**Mus musculus Tnfrsf14 – Tumor necrosis factor receptor superfamily member 14**

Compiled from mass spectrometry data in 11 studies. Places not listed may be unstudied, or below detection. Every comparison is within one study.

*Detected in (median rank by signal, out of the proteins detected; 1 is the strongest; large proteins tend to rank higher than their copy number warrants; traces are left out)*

  glomerulus | no. 3600 of 6300 (1 study)
  spleen | no. 4400 of 8700 (2 studies, 4100 to 4800)
  kidney glomerulus | no. 6100 of 8800 (1 study)

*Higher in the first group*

  bone marrow-derived macrophages differentiated in vitro with M-CSF from C57BL/6J mice | LPS (10 ng/ml, 24 h) vs untreated | 2.3× (n=4)

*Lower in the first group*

  splenic follicular B cells from mice, sorted and activated in culture with anti-IgM and IL-4 for 24 h | Myc knockout vs control | quantified only in Control (n=3)
  tibial bone marrow of adult male C57BL/6JCrl mice | adenine-induced chronic kidney disease vs control diet, both vehicle-treated | 1.7× (n=5)
  membrane fraction of bone marrow cells from INR leukemic mice co-cultured with bone marrow endothelial cells | Compound 27 Elovl1 inhibitor (7 days) vs vehicle | 1.6× (n=3)
  primary CD4+ T cells from mice transduced with an empty vector | CD3/CD28 activation for 48 h vs non-stimulated, empty vector | 2.4× (n=4)
  CD8+ T cells from wild-type mice | CD3/CD28 stimulation for 48 h vs not stimulated, Foxk1 knockout | 2.9× (n=4)
  isolated glomeruli of mice | anti-THSD7A IgG vs control IgG, in wild-type mice | 1.5× (n=7)
  lung tissue of mice | bleomycin-induced fibrosis at day 28 vs healthy day 0 | 1.8× (n=4)
  spleen of C57BL/6J mice | 4 weeks vs 1 week of age | 2× (n=10)